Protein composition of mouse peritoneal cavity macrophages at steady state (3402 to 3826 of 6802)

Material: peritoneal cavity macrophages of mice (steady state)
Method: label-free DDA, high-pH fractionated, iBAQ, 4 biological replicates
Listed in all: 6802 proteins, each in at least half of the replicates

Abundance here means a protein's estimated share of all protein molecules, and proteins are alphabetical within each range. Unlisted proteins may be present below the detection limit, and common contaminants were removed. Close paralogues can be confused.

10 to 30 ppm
A430005L14Rik (UPF0688 protein C1orf174 homolog) [Q80WR5]
Afdn (Afadin) [Q9QZQ1]
Ankhd1 (Ankyrin repeat and KH domain containing 1) [E9Q1M6]
Arhgef10l (Rho guanine nucleotide exchange factor 10-like protein) [A2AWP8]
Arpc1a (Actin-related protein 2/3 complex subunit 1A) [Q9R0Q6]
Brix1 (Ribosome biogenesis protein BRX1 homolog) [Q9DCA5]
Cav2 (Caveolin-2) [Q9WVC3]
Cdc42bpb (Serine/threonine-protein kinase MRCK beta) [Q7TT50]
Cdk9 (Cyclin-dependent kinase 9) [Q99J95]
Chrac1 (Chromatin accessibility complex protein 1) [Q9JKP8]
Ckap5 (Cytoskeleton-associated protein 5) [A2AGT5]
Cmtr1 (Cap-specific mRNA (nucleoside-2'-O-)-methyltransferase 1) [Q9DBC3]
Cog5 (Conserved oligomeric Golgi complex subunit 5) [Q8C0L8]
Coq5 (2-methoxy-6-polyprenyl-1,4-benzoquinol methylase, mitochondrial) [Q9CXI0]
Dhx58 (ATP-dependent RNA helicase DHX58) [Q99J87]
Dnajc2 (DnaJ homolog subfamily C member 2) [P54103]
Dtymk (Thymidylate kinase) [P97930]
Dus3l (tRNA-dihydrouridine(47) synthase [NAD(P)(+)]-like) [Q91XI1]
Fbxo7 (F-box only protein 7) [Q3U7U3]
Fcrl1 (Fc receptor-like protein 1) [Q8R4Y0]
Gstm5 (Glutathione S-transferase Mu 5) [P48774]
Il2rg (Cytokine receptor common subunit gamma) [P34902]
Isca1 (Iron-sulfur cluster assembly 1 homolog, mitochondrial) [Q9D924]
Lipe (Hormone-sensitive lipase) [P54310]
Lyve1 (Lymphatic vessel endothelial hyaluronic acid receptor 1) [Q8BHC0]
Mbd3 (Methyl-CpG-binding domain protein 3) [Q9Z2D8]
Mrpl13 (Large ribosomal subunit protein uL13m) [Q9D1P0]
Mrps34 (Small ribosomal subunit protein mS34) [Q9JIK9]
Mtnd5 (NADH-ubiquinone oxidoreductase chain 5) [P03921]
Myef2 (Myelin expression factor 2) [Q8C854]
Ndufv3 (NADH:ubiquinone oxidoreductase core subunit V3) [Q3U422]
Nufip2 (FMR1-interacting protein NUFIP2) [Q5F2E7]
Nup160 (Nuclear pore complex protein Nup160) [Q9Z0W3]
Pdcl (Phosducin-like protein) [Q9DBX2]
Pgam5 (Serine/threonine-protein phosphatase PGAM5, mitochondrial) [Q8BX10]
Pld1 (Phospholipase D1) [Q9Z280]
Plekha2 (Pleckstrin homology domain-containing family A member 2) [Q9ERS5]
Prex1 (Phosphatidylinositol 3,4,5-trisphosphate-dependent Rac exchanger 1 protein) [Q69ZK0]
Psen2 (Presenilin-2) [Q61144]
Rab3gap1 (Rab3 GTPase-activating protein catalytic subunit) [Q80UJ7]
Rfc2 (Replication factor C subunit 2) [Q9WUK4]
Sap18 (Histone deacetylase complex subunit SAP18) [O55128]
Scyl1 (N-terminal kinase-like protein) [Q9EQC5]
Skic3 (Superkiller complex protein 3) [F8VPK0]
Slc16a10 (Monocarboxylate transporter 10) [Q3U9N9]
Slc25a51 (Mitochondrial nicotinamide adenine dinucleotide transporter SLC25A51) [Q5HZI9]
Slc7a6os (Probable RNA polymerase II nuclear localization protein SLC7A6OS) [Q7TPE5]
Smchd1 (Structural maintenance of chromosomes flexible hinge domain-containing protein 1) [Q6P5D8]
Spns1 (Protein spinster homolog 1) [Q8R0G7]
Srrm1 (Serine/arginine repetitive matrix protein 1) [Q52KI8]
Sympk (Symplekin) [Q80X82]
Thoc2 (THO complex subunit 2) [B1AZI6]
Tm9sf1 (Transmembrane 9 superfamily member 1) [Q9DBU0]
Trappc12 (Trafficking protein particle complex subunit 12) [Q8K2L8]
Trim21 (E3 ubiquitin-protein ligase TRIM21) [Q62191]
Trir (Telomerase RNA component interacting RNase) [Q9D735]
Vps50 (Syndetin) [Q8CI71]
Vrk2 (Serine/threonine-protein kinase VRK2) [Q8BN21]
Wdr26 (WD repeat-containing protein 26) [Q8C6G8]
Znf593 (Zinc finger protein 593) [Q9DB42]

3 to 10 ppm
Aaas (Aladin) [P58742]
Aamdc (Mth938 domain-containing protein) [Q8R0P4]
Aamp (Angio-associated migratory cell protein) [Q3TJ22]
Abcc3 (ATP-binding cassette sub-family C member 3) [B2RX12]
Abcd3 (ATP-binding cassette sub-family D member 3) [P55096]
Abcf3 (ATP-binding cassette sub-family F member 3) [Q8K268]
Abhd10 (Palmitoyl-protein thioesterase ABHD10, mitochondrial) [Q6PE15]
Abitram (Protein Abitram) [Q80ZQ9]
Acbd5 (Acyl-CoA-binding domain-containing protein 5) [Q5XG73]
Acot8 (Acyl-coenzyme A thioesterase 8) [P58137]
Acss1 (Acetyl-coenzyme A synthetase 2-like, mitochondrial) [Q99NB1]
Actr10 (Actin-related protein 10) [Q9QZB7]
Ada (Adenosine deaminase) [P03958]
Adam15 (Disintegrin and metalloproteinase domain-containing protein 15) [O88839]
Adam9 (Disintegrin and metalloproteinase domain-containing protein 9) [Q61072]
Adgre4 (Adhesion G protein-coupled receptor E4) [Q91ZE5]
Adi1 (Acireductone dioxygenase) [Q99JT9]
Agap3 (Arf-GAP with GTPase, ANK repeat and PH domain-containing protein 3) [Q8VHH5]
Ahctf1 (Protein ELYS) [Q8CJF7]
Akap10 (A-kinase anchor protein 10, mitochondrial) [O88845]
Akap8l (A-kinase anchor protein 8-like) [Q9R0L7]
Akt1s1 (Proline-rich AKT1 substrate 1) [Q9D1F4]
Aldh18a1 (Delta-1-pyrroline-5-carboxylate synthase) [Q9Z110]
Amacr (Alpha-methylacyl-CoA racemase) [O09174]
Anapc13 (Anaphase-promoting complex subunit 13) [Q8R034]
Ankrd13a (Ankyrin repeat domain-containing protein 13A) [Q80UP5]
Ano10 (Anoctamin-10) [Q8BH79]
Antxr2 (Anthrax toxin receptor 2) [Q6DFX2]
Ap4e1 (AP-4 complex subunit epsilon-1) [Q80V94]
Apoa4 (Apolipoprotein A-IV) [P06728]
Aqr (RNA helicase aquarius) [Q8CFQ3]
Arfgap3 (ADP-ribosylation factor GTPase-activating protein 3) [Q9D8S3]
Arhgap18 (Rho GTPase-activating protein 18) [Q8K0Q5]
Arhgef12 (Rho guanine nucleotide exchange factor 12) [Q8R4H2]
Arhgef3 (Rho guanine nucleotide exchange factor 3) [Q91X46]
Arl15 (ADP-ribosylation factor-like protein 15) [Q8BGR6]
Atg16l1 (Autophagy-related protein 16-1) [Q8C0J2]
Atp2c1 (Calcium-transporting ATPase type 2C member 1) [Q80XR2]
Atp6ap2 (Renin receptor) [Q9CYN9]
Bckdk (Branched-chain alpha-ketoacid dehydrogenase kinase) [O55028]
Bcs1l (Mitochondrial chaperone BCS1) [Q9CZP5]
Bin3 (Bridging integrator 3) [Q9JI08]
Bnip3l (BCL2/adenovirus E1B 19 kDa protein-interacting protein 3-like) [Q9Z2F7]
Brap (BRCA1-associated protein) [Q99MP8]
Bysl (Bystin) [O54825]
Calcrl (Calcitonin gene-related peptide type 1 receptor) [Q9R1W5]
Camk2g (Calcium/calmodulin-dependent protein kinase type II subunit gamma) [Q923T9]
Carm1 (Histone-arginine methyltransferase CARM1) [Q9WVG6]
Casp7 (Caspase-7) [P97864]
Ccdc43 (Coiled-coil domain-containing protein 43) [Q9CR29]
Ccdc6 (Coiled-coil domain-containing protein 6) [D3YZP9]
Ccdc86 (Coiled-coil domain-containing protein 86) [Q9JJ89]
Cd163 (Scavenger receptor cysteine-rich type 1 protein M130) [Q2VLH6]
Cd2bp2 (CD2 antigen cytoplasmic tail-binding protein 2) [Q9CWK3]
Cd74 (H-2 class II histocompatibility antigen gamma chain) [P04441]
Cdc23 (Cell division cycle protein 23 homolog) [Q8BGZ4]
Cdc40 (Pre-mRNA-processing factor 17) [Q9DC48]
Cdk2 (Cyclin-dependent kinase 2) [P97377]
Cdk2ap1/Cdk2ap2 (Cyclin-dependent kinase 2-associated protein 1) [O35207]
Cep170 (Centrosomal protein of 170 kDa) [Q6A065]
Cers6 (Ceramide synthase 6) [Q8C172]
Cetn2 (Centrin-2) [Q9R1K9]
Cetn3 (Centrin-3) [O35648]
Cfap20 (Cilia- and flagella-associated protein 20) [Q8BTU1]
Ciao1 (Probable cytosolic iron-sulfur protein assembly protein CIAO1) [Q99KN2]
Ciao3 (Cytosolic iron-sulfur assembly component 3) [Q7TMW6]
Clec2d (C-type lectin domain family 2 member D) [Q91V08]
Cnot7 (CCR4-NOT transcription complex subunit 7) [Q60809]
Copz2 (Coatomer subunit zeta-2) [Q9JHH9]
Coq6 (Ubiquinone biosynthesis monooxygenase COQ6, mitochondrial) [Q8R1S0]
Cp (Ceruloplasmin) [Q61147]
Cpsf1 (Cleavage and polyadenylation specificity factor subunit 1) [Q9EPU4]
Cpsf4 (Cleavage and polyadenylation specificity factor subunit 4) [Q8BQZ5]
Creld1 (Protein disulfide isomerase Creld1) [Q91XD7]
Crnkl1 (Crooked neck-like protein 1) [P63154]
Crocc (Rootletin) [Q8CJ40]
Cstf2 (Cleavage stimulation factor subunit 2) [Q8BIQ5]
Cstf3 (Cleavage stimulation factor subunit 3) [Q99LI7]
Ctdp1 (RNA polymerase II subunit A C-terminal domain phosphatase) [Q7TSG2]
Ctsf (Cathepsin F) [Q9R013]
Ctu2 (Cytoplasmic tRNA 2-thiolation protein 2) [Q3U308]
Cul4a (Cullin-4A) [Q3TCH7]
Cul4b (Cullin-4B) [A2A432]
Cux1 (Protein CASP) [P70403]
Cyth3 (Cytohesin-3) [O08967]
Ddx27 (Probable ATP-dependent RNA helicase DDX27) [Q921N6]
Ddx47 (Probable ATP-dependent RNA helicase DDX47) [Q9CWX9]
Dennd4b (DENN domain-containing protein 4B) [Q3U1Y4]
Diablo (Diablo IAP-binding mitochondrial protein) [Q9JIQ3]
Dis3l2 (DIS3-like exonuclease 2) [Q8CI75]
Dnajc25 (DnaJ homolog subfamily C member 25) [A2ALW5]
Dnase1l1 (Deoxyribonuclease-1-like 1) [Q9D7J6]
Dock1 (Dedicator of cytokinesis protein 1) [Q8BUR4]
Dock7 (Dedicator of cytokinesis protein 7) [Q8R1A4]
Eed (Polycomb protein EED) [Q921E6]
Efl1 (Elongation factor-like GTPase 1) [Q8C0D5]
Efnb2 (Ephrin-B2) [P52800]
Ehd3 (EH domain-containing protein 3) [Q9QXY6]
Ei24 (Etoposide-induced protein 2.4) [Q61070]
Eif2b2 (Translation initiation factor eIF2B subunit beta) [Q99LD9]
Eif4e2 (Eukaryotic translation initiation factor 4E type 2) [D3Z730]
Elac2 (Zinc phosphodiesterase ELAC protein 2) [Q80Y81]
Eloa (Elongin-A) [Q8CB77]
Elovl1 (Very long chain fatty acid elongase 1) [Q9JLJ5]
Eml2 (Echinoderm microtubule-associated protein-like 2) [Q7TNG5]
Eng (Endoglin) [Q63961]
Eno3 (Beta-enolase) [P21550]
Epn2 (Epsin-2) [Q8CHU3]
Ergic2 (Endoplasmic reticulum-Golgi intermediate compartment protein 2) [Q9CR89]
Erlin1 (Erlin-1) [Q91X78]
Exoc6 (Exocyst complex component 6) [Q8R313]
Exog (Nuclease EXOG, mitochondrial) [Q8C163]
F8a1 (40-kDa huntingtin-associated protein) [Q00558]
Faf1 (FAS-associated factor 1) [P54731]
Fam219a (Protein FAM219A) [Q9D772]
Fam241a (Uncharacterized protein FAM241A) [Q9CZL2]
Fam32a (Protein FAM32A) [Q9CR80]
Fam50a (Protein FAM50A) [Q9WV03]
Fam98c (Family with sequence similarity 98, member C) [E9PYD1]
Far1 (Fatty acyl-CoA reductase 1) [Q922J9]
Fblim1 (Filamin-binding LIM protein 1) [Q71FD7]
Fbxo4 (F-box only protein 4) [Q8CHQ0]
Fbxo6 (F-box only protein 6) [Q9QZN4]
Fdx1 (Adrenodoxin, mitochondrial) [P46656]
Fer (Tyrosine-protein kinase Fer) [P70451]
Fgg (Fibrinogen gamma chain) [Q8VCM7]
Ftsj3 (pre-rRNA 2'-O-ribose RNA methyltransferase FTSJ3) [Q9DBE9]
Gadd45gip1 (Large ribosomal subunit protein mL64) [Q9CR59]
Galc (Galactocerebrosidase) [P54818]
Gale (UDP-glucose 4-epimerase) [Q8R059]
Gamt (Guanidinoacetate N-methyltransferase) [O35969]
Gbf1 (Golgi-specific brefeldin A-resistance guanine nucleotide exchange factor 1) [Q6DFZ1]
Gc (Vitamin D-binding protein) [P21614]
Gclc (Glutamate--cysteine ligase catalytic subunit) [P97494]
Ggps1 (Geranylgeranyl pyrophosphate synthase) [Q9WTN0]
Ghdc (GH3 domain-containing protein) [Q99J23]
Gk (Glycerol kinase) [Q64516]
Gna11 (Guanine nucleotide-binding protein subunit alpha-11) [P21278]
Gna15 (Guanine nucleotide-binding protein subunit alpha-15) [P30678]
Gnpnat1 (Glucosamine 6-phosphate N-acetyltransferase) [Q9JK38]
Golim4 (Golgi integral membrane protein 4) [Q8BXA1]
Golph3 (Golgi phosphoprotein 3) [Q9CRA5]
Golt1b (Vesicle transport protein GOT1B) [Q9CR60]
Gopc (Golgi-associated PDZ and coiled-coil motif-containing protein) [Q8BH60]
Gosr1 (Golgi SNAP receptor complex member 1) [O88630]
Grwd1 (Glutamate-rich WD repeat-containing protein 1) [Q810D6]
Gstt3 (Glutathione S-transferase theta-3) [Q99L20]
Hbs1l (HBS1-like protein) [Q69ZS7]
Hddc2 (5'-deoxynucleotidase HDDC2) [Q3SXD3]
Hmg20a (High mobility group protein 20A) [Q9DC33]
Homer3 (Homer protein homolog 3) [Q99JP6]
Hpf1 (Histone PARylation factor 1) [Q8CFE2]
Hycc1 (Hyccin) [Q6P9N1]
Idua (Alpha-L-iduronidase) [P48441]
Igfbp7 (Insulin-like growth factor-binding protein 7) [Q61581]
Ighg1 (Ig gamma-1 chain C region secreted form) [P01868]
Iigp1c (Interferon inducible GTPase 1C) [Q3UED7]
Ikbke (Inhibitor of nuclear factor kappa-B kinase subunit epsilon) [Q9R0T8]
Imp4 (U3 small nucleolar ribonucleoprotein protein IMP4) [Q8VHZ7]
Inpp4a (Inositol polyphosphate-4-phosphatase type I A) [Q9EPW0]
Inppl1 (Phosphatidylinositol 3,4,5-trisphosphate 5-phosphatase 2) [Q6P549]
Irak3 (Interleukin-1 receptor-associated kinase 3) [Q8K4B2]
Irf2bpl (Probable E3 ubiquitin-protein ligase IRF2BPL) [Q8K3X4]
Isg20l2 (Interferon-stimulated 20 kDa exonuclease-like 2) [Q3U1G5]
Itgav (Integrin alpha-V) [P43406]
Itpr2 (Inositol 1,4,5-trisphosphate-gated calcium channel ITPR2) [Q9Z329]
Jak1 (Tyrosine-protein kinase JAK1) [P52332]
Kat7 (Histone acetyltransferase KAT7) [Q5SVQ0]
Kif2a (Kinesin-like protein KIF2A) [P28740]
Kif3a (Kinesin-like protein KIF3A) [P28741]
Kif3b (Kinesin-like protein KIF3B) [Q61771]
Klc4 (Kinesin light chain 4) [Q9DBS5]
Klf13 (Krueppel-like factor 13) [Q9JJZ6]
Kras (GTPase KRas) [P32883]
Larp7 (La-related protein 7) [Q05CL8]
Ldlrap1 (Low density lipoprotein receptor adapter protein 1) [Q8C142]
Limk1 (LIM domain kinase 1) [P53668]
Lnpk (Endoplasmic reticulum junction formation protein lunapark) [Q7TQ95]
Lrrc40 (Leucine-rich repeat-containing protein 40) [Q9CRC8]
Mad1l1 (Mitotic spindle assembly checkpoint protein MAD1) [Q9WTX8]
Madd (MAP kinase-activating death domain protein) [A2AGQ3]
Map3k3 (Mitogen-activated protein kinase kinase kinase 3) [Q61084]
Map7d1 (MAP7 domain-containing protein 1) [A2AJI0]
Mapre3 (Microtubule-associated protein RP/EB family member 3) [Q6PER3]
Mark2 (Serine/threonine-protein kinase MARK2) [Q05512]
Mbd1 (Methyl-CpG-binding domain protein 1) [Q9Z2E2]
Mcat (Malonyl-CoA-acyl carrier protein transacylase, mitochondrial) [Q8R3F5]
Mcl1 (Induced myeloid leukemia cell differentiation protein Mcl-1 homolog) [P97287]
Mea1 (Male-enhanced antigen 1) [Q64327]
Mfsd3 (Major facilitator superfamily domain-containing protein 3) [Q5U419]
Mgat2 (Alpha-1,6-mannosyl-glycoprotein 2-beta-N-acetylglucosaminyltransferase) [Q921V5]
Mier1 (Mesoderm induction early response protein 1) [Q5UAK0]
Mmtag2 (Multiple myeloma tumor-associated protein 2 homolog) [Q99LX5]
Mnat1 (CDK-activating kinase assembly factor MAT1) [P51949]
Mpi (Mannose-6-phosphate isomerase) [Q924M7]
Mrpl23 (Large ribosomal subunit protein uL23m) [O35972]
Mrpl30 (Large ribosomal subunit protein uL30m) [Q9D7N6]
Mrpl37 (Large ribosomal subunit protein mL37) [Q921S7]
Mrpl50 (Large ribosomal subunit protein mL50) [Q8VDT9]
Mrpl53 (Large ribosomal subunit protein mL53) [Q9D1H8]
Mrps22 (Small ribosomal subunit protein mS22) [Q9CXW2]
Mrps7 (Small ribosomal subunit protein uS7m) [Q80X85]
Mtpap (Poly(A) RNA polymerase, mitochondrial) [Q9D0D3]
Mvb12a (Multivesicular body subunit 12A) [Q78HU3]
Mylk (Myosin light chain kinase, smooth muscle) [Q6PDN3]
Naa25 (N-alpha-acetyltransferase 25, NatB auxiliary subunit) [Q8BWZ3]
Naprt (Nicotinate phosphoribosyltransferase) [Q8CC86]
Natd1 (Protein NATD1) [Q9DBW3]
Ncbp3 (Nuclear cap-binding protein subunit 3) [Q8BZR9]
Ncdn (Neurochondrin) [Q9Z0E0]
Ndufaf3 (NADH dehydrogenase [ubiquinone] 1 alpha subcomplex assembly factor 3) [Q9JKL4]
Nelfcd (Negative elongation factor D) [Q922L6]
Neu1 (Sialidase-1) [O35657]
Nfic (Nuclear factor 1 C-type) [P70255]
Nfkbia (NF-kappa-B inhibitor alpha) [Q9Z1E3]
Ngdn (Neuroguidin) [Q9DB96]
Nipsnap1 (Protein NipSnap homolog 1) [O55125]
Nisch (Nischarin) [Q80TM9]
Nosip (Nitric oxide synthase-interacting protein) [Q9D6T0]
Nudt17 (m7GpppN-mRNA hydrolase NUDT17) [Q9CWD3]
Nudt4 (Diphosphoinositol polyphosphate phosphohydrolase 2) [Q8R2U6]
Nudt9 (ADP-ribose pyrophosphatase, mitochondrial) [Q8BVU5]
Oard1 (ADP-ribose glycohydrolase OARD1) [Q8R5F3]
Otc (Ornithine transcarbamylase, mitochondrial) [P11725]
Oxa1l (Mitochondrial inner membrane protein OXA1L) [Q8BGA9]
Pals2 (Protein PALS2) [Q9JLB0]
Parp9 (Protein mono-ADP-ribosyltransferase PARP9) [Q8CAS9]
Pcif1 (mRNA (2'-O-methyladenosine-N(6)-)-methyltransferase) [P59114]
Pdlim7 (PDZ and LIM domain protein 7) [Q3TJD7]
Pgap1 (GPI inositol-deacylase) [Q3UUQ7]
Plcd1 (1-phosphatidylinositol 4,5-bisphosphate phosphodiesterase delta-1) [Q8R3B1]
Plcl2 (Inactive phospholipase C-like protein 2) [Q8K394]
Pnkd (Probable thioesterase PNKD) [Q69ZP3]
Polb (DNA polymerase beta) [Q8K409]
Pold1 (DNA polymerase delta catalytic subunit) [P52431]
Pold2 (DNA polymerase delta subunit 2) [O35654]
Poldip2 (Polymerase delta-interacting protein 2) [Q91VA6]
Pou2f1 (POU domain, class 2, transcription factor 1) [P25425]
Ppm1b (Protein phosphatase 1B) [P36993]
Ppox (Protoporphyrinogen oxidase) [P51175]
Ppp4r3a (Serine/threonine-protein phosphatase 4 regulatory subunit 3A) [Q6P2K6]
Ppwd1 (Peptidylprolyl isomerase domain and WD repeat-containing protein 1) [Q8CEC6]
Prkaca (cAMP-dependent protein kinase catalytic subunit alpha) [P05132]
Psmb5 (Proteasome subunit beta type-5) [O55234]
Psme3ip1 (PSME3-interacting protein) [Q91WE2]
Ptges2 (Prostaglandin E synthase 2) [Q8BWM0]
Ptk2 (Focal adhesion kinase 1) [P34152]
Pum3 (Pumilio homolog 3) [Q8BKS9]
Pus7 (Pseudouridylate synthase 7 homolog) [Q91VU7]
Pzp (Pregnancy zone protein) [Q61838]
Rab19 (Ras-related protein Rab-19) [P35294]
Rab3gap2 (Rab3 GTPase-activating protein non-catalytic subunit) [Q8BMG7]
Rab6b (Ras-related protein Rab-6B) [P61294]
Rabgef1 (Rab5 GDP/GTP exchange factor) [Q9JM13]
Rabggtb (Geranylgeranyl transferase type-2 subunit beta) [P53612]
Rars2 (Probable arginine--tRNA ligase, mitochondrial) [Q3U186]
Rbm10 (RNA-binding protein 10) [Q99KG3]
Rbm27 (RNA-binding protein 27) [Q5SFM8]
Rcl1 (RNA 3'-terminal phosphate cyclase-like protein) [Q9JJT0]
Rdh11 (Retinol dehydrogenase 11) [Q9QYF1]
Rfc3 (Replication factor C subunit 3) [Q8R323]
Rgcc (Regulator of cell cycle RGCC) [Q9DBX1]
Rgs3 (Regulator of G-protein signaling 3) [Q9DC04]
Rin2 (Ras and Rab interactor 2) [Q9D684]
Rin3 (Ras and Rab interactor 3) [P59729]
Ring1 (E3 ubiquitin-protein ligase RING1) [O35730]
Rnf20 (E3 ubiquitin-protein ligase BRE1A) [Q5DTM8]
Rpf2 (Ribosome production factor 2 homolog) [Q9JJ80]
Rrp15 (RRP15-like protein) [Q9CYX7]
Rrp9 (U3 small nucleolar RNA-interacting protein 2) [Q91WM3]
Rufy3 (Protein RUFY3) [Q9D394]
Safb (Scaffold attachment factor B1) [D3YXK2]
Scfd2 (Sec1 family domain-containing protein 2) [Q8BTY8]
Sdhaf2 (Succinate dehydrogenase assembly factor 2, mitochondrial) [Q8C6I2]
Sec16a (Protein transport protein Sec16A) [E9QAT4]
Sec24a (SEC24 homolog A, COPII coat complex component) [A2AA71]
Selplg (P-selectin glycoprotein ligand 1) [Q62170]
Septin6 (Septin-6) [Q9R1T4]
Serpina3n (Serine (or cysteine) peptidase inhibitor, clade A, member 3N) [G3X8T9]
Serping1 (Plasma protease C1 inhibitor) [P97290]
Setdb1 (Histone-lysine N-methyltransferase SETDB1) [O88974]
Sfr1 (Swi5-dependent recombination DNA repair protein 1 homolog) [Q8BP27]
Shank3 (SH3 and multiple ankyrin repeat domains protein 3) [Q4ACU6]
Shfl (Shiftless antiviral inhibitor of ribosomal frameshifting protein homolog) [Q8CAK3]
Shoc2 (Leucine-rich repeat protein SHOC-2) [O88520]
Sirt7 (NAD-dependent protein deacetylase sirtuin-7) [Q8BKJ9]
Slc15a2 (Solute carrier family 15 member 2) [Q9ES07]
Slc33a1 (Acetyl-coenzyme A transporter 1) [Q99J27]
Slc7a8 (Large neutral amino acids transporter small subunit 2) [Q9QXW9]
Slc9a6 (Sodium/hydrogen exchanger 6) [A1L3P4]
Slirp (SRA stem-loop-interacting RNA-binding protein, mitochondrial) [Q9D8T7]
Smc4 (Structural maintenance of chromosomes protein 4) [Q8CG47]
Smg5 (Nonsense-mediated mRNA decay factor SMG5) [Q6ZPY2]
Smpd4 (Sphingomyelin phosphodiesterase 4) [Q6ZPR5]
Snx20 (Sorting nexin-20) [Q9D2Y5]
Spg7 (Mitochondrial inner membrane m-AAA protease component paraplegin) [Q3ULF4]
Spin1 (Spindlin-1) [Q61142]
Stat2 (Signal transducer and activator of transcription 2) [Q9WVL2]
Stau1 (Double-stranded RNA-binding protein Staufen homolog 1) [Q9Z108]
Steep1 (STING ER exit protein) [Q8VDP2]
Stk17b (Serine/threonine-protein kinase 17B) [Q8BG48]
Stk26 (Serine/threonine-protein kinase 26) [Q99JT2]
Stk3 (Serine/threonine-protein kinase 3) [Q9JI10]
Strip1 (Striatin-interacting protein 1) [Q8C079]
Stx18 (Syntaxin-18) [Q8VDS8]
Stx2 (Syntaxin-2) [Q00262]
Stxbp5 (Syntaxin-binding protein 5) [Q8K400]
Supv3l1 (ATP-dependent RNA helicase SUPV3L1, mitochondrial) [Q80YD1]
Svil (Supervillin) [Q8K4L3]
Tab1 (TGF-beta-activated kinase 1 and MAP3K7-binding protein 1) [Q8CF89]
Tango2 (Transport and Golgi organization 2 homolog) [P54797]
Tars2 (Threonine--tRNA ligase, mitochondrial) [Q3UQ84]
Tatdn1 (Deoxyribonuclease TATDN1) [Q6P8M1]
Tbcd (Tubulin-specific chaperone D) [Q8BYA0]
Tex264 (Testis-expressed protein 264 homolog) [E9Q137]
Tfeb (Transcription factor EB) [Q9R210]
Tfip11 (Tuftelin-interacting protein 11) [Q9ERA6]
Thap11 (THAP domain-containing protein 11) [Q9JJD0]
Thoc3 (THO complex subunit 3) [Q8VE80]
Thoc5 (THO complex subunit 5 homolog) [Q8BKT7]
Tle3 (Transducin-like enhancer protein 3) [Q08122]
Tlr13 (Toll-like receptor 13) [Q6R5N8]
Tmed3 (Transmembrane emp24 domain-containing protein 3) [Q78IS1]
Tmem106a (Transmembrane protein 106A) [Q8VC04]
Tmem176b (Transmembrane protein 176B) [Q9R1Q6]
Tmem209 (Transmembrane protein 209) [Q8BRG8]
Tmem9b (Transmembrane protein 9B) [Q9JJR8]
Tmppe (Transmembrane protein with metallophosphoesterase domain) [D3Z286]
Tnfaip2 (Tumor necrosis factor alpha-induced protein 2) [Q61333]
Tor1b (Torsin-1B) [Q9ER41]
Trabd (TraB domain-containing protein) [Q99JY4]
Traf3ip3 (TRAF3-interacting JNK-activating modulator) [Q8C0G2]
Trappc10 (Trafficking protein particle complex subunit 10) [Q3TLI0]
Trappc13 (Trafficking protein particle complex subunit 13) [Q3TIR1]
Trappc8 (Trafficking protein particle complex 8) [E9PY51]
Trim34a/Trim34b (E3 ubiquitin-protein ligase TRIM34A) [Q99PP6]
Trip11 (Thyroid hormone receptor interactor 11) [E9Q512]
Tsc22d3 (TSC22 domain family protein 3) [Q9Z2S7]
Tubb3 (Tubulin beta-3 chain) [Q9ERD7]
Txnl4a (Thioredoxin-like protein 4A) [P83877]
Ubl3 (Ubiquitin-like protein 3) [Q9Z2M6]
Ublcp1 (Ubiquitin-like domain-containing CTD phosphatase 1) [Q8BGR9]
Ubxn6 (UBX domain-containing protein 6) [Q99PL6]
Uprt (Uracil phosphoribosyltransferase homolog) [B1AVZ0]
Uqcc2 (Ubiquinol-cytochrome c reductase complex assembly factor 2) [Q9CQY6]
Usf1 (Upstream stimulatory factor 1) [Q61069]
Usp36 (Ubiquitin carboxyl-terminal hydrolase 36) [B1AQJ2]
Utp15 (U3 small nucleolar RNA-associated protein 15 homolog) [Q8C7V3]
Vamp4 (Vesicle-associated membrane protein 4) [O70480]
Vps4a (Vacuolar protein sorting-associated protein 4A) [Q8VEJ9]
Vps53 (Vacuolar protein sorting-associated protein 53 homolog) [Q8CCB4]
Wdr44 (WD repeat-containing protein 44) [Q6NVE8]
Wdr46 (WD repeat-containing protein 46) [Q9Z0H1]
Whr1 (Winged helix repair factor 1) [Q9JHN8]
Wls (Protein wntless homolog) [Q6DID7]
Wwp1 (NEDD4-like E3 ubiquitin-protein ligase WWP1) [Q8BZZ3]
Xpnpep3 (Xaa-Pro aminopeptidase 3) [B7ZMP1]
Yif1a (Protein YIF1A) [Q91XB7]
Yme1l1 (ATP-dependent zinc metalloprotease YME1L1) [O88967]
Zc3h11a (Zinc finger CCCH domain-containing protein 11A) [Q6NZF1]
Zc3h18 (Zinc finger CCCH domain-containing protein 18) [Q0P678]
Zcchc8 (Zinc finger CCHC domain-containing protein 8) [Q9CYA6]
Zfp36l2 (mRNA decay activator protein ZFP36L2) [P23949]
Zfr (Zinc finger RNA-binding protein) [O88532]
Znf622 (Cytoplasmic 60S subunit biogenesis factor ZNF622) [Q91VY9]